AP-2 complex subunit alpha (AP2A2), Gallus gallus

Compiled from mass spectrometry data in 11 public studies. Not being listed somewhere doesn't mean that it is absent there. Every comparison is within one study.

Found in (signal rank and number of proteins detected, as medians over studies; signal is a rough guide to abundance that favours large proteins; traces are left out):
* bursa of Fabricius (Gallus gallus with Reticuloendotheliosis virus): no. 110 of 5600 (1 study)
* brain: no. 250 of 6300 (1 study)
* DT40 cells: no. 540 of 5100 (2 studies, 350 to 730)
* chondrogenic micromass culture: no. 620 of 5900 (1 study)
* midbrain: no. 710 of 5800 (1 study)
* liver: no. 760 of 3300 (2 studies, 640 to 880)
* embryonic fibroblasts: no. 850 of 2300 (1 study)
* skeletal muscle: no. 620 of 1000 (1 study)

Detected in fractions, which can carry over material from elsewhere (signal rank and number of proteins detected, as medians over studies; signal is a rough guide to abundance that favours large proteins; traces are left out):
* pectoralis major muscle, sarcoplasmic reticulum: no. 410 of 1700 (1 study)
* DT40 cells, chromatin: no. 1300 of 5700 (1 study)

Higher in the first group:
* chondrogenic micromass cultures from chicken embryonic limb bud chondroprogenitor cells | day 15 vs day 1 of chondrogenic culture | 1.8× (n=3)
* chondrogenic micromass cultures from chicken embryonic limb bud chondroprogenitor cells | day 6 vs day 1 of chondrogenic culture | 1.8× (n=3)

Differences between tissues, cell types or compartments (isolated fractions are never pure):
* Gallus gallus embryo cells | migrasomes (collagen) vs cell body | 1.5× higher (n=3)